# Interfascicular matrix of horse superficial digital flexor tendon at one to two years versus three to six months

The interfascicular matrix, the cell-rich material binding collagen fascicles together, was laser-microdissected from the superficial digital flexor tendon of horses aged one to two years and of foals aged about three to six months. Both groups are weight-bearing, so the comparison covers maturation after loading has begun.

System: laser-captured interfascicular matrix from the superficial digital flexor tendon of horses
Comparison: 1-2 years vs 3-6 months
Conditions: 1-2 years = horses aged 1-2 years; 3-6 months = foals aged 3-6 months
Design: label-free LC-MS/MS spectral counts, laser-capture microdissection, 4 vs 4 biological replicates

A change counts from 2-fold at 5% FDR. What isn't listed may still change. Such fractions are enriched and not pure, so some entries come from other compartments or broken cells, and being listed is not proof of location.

Of 561 proteins tested, 1 was higher and none lower in “1-2 years” than in “3-6 months”.

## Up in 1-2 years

| gene name | description | fold |
| --- | --- | --- |
| COMP | Cartilage oligomeric matrix protein | 5.6-fold |

Cartilage oligomeric matrix protein, a pentameric collagen-binding glycoprotein known to accumulate in loaded tendon, differs, rising more than fivefold in the older animals. Its levels vary considerably between individual animals at the earlier stages.